== AQY3 – Aquaglycerol porin AQY3, Saccharomyces cerevisiae [P43549] ==

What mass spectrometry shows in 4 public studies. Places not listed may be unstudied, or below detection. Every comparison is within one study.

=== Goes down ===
• oleate vs glucose as carbon source, in whole cells of Saccharomyces cerevisiae strain BY4741: 10× (n=4)
• 37 °C vs 23 °C in wild type, in mitochondria isolated from Saccharomyces cerevisiae YPH499 cells: 4.7× (n=4)

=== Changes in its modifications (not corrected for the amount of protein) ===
• S107 phosphorylation (P43549): nitrogen starvation vs exponential growth, wild type, in Saccharomyces cerevisiae wild-type cells grown in synthetic dextrose complete medium: 2.6× lower (n=6)
• S189 phosphorylation (P43549): rim15 deletion vs wild type, both treated with rapamycin for 1 h, in Saccharomyces cerevisiae cells grown in synthetic dextrose complete medium: 2.6× lower (n=3)
• S98 phosphorylation (P43549): rapamycin for 1 h vs untreated, in npr1 deletion cells, in Saccharomyces cerevisiae cells grown in synthetic dextrose complete medium: 1.5× higher (n=3)
• S98 phosphorylation (P43549): nitrogen starvation vs exponential growth, wild type, in Saccharomyces cerevisiae wild-type cells grown in synthetic dextrose complete medium: 5.7× lower (n=6)
• T292 phosphorylation (P43549): nitrogen starvation vs exponential growth, wild type, in Saccharomyces cerevisiae wild-type cells grown in synthetic dextrose complete medium: 2× higher (n=6)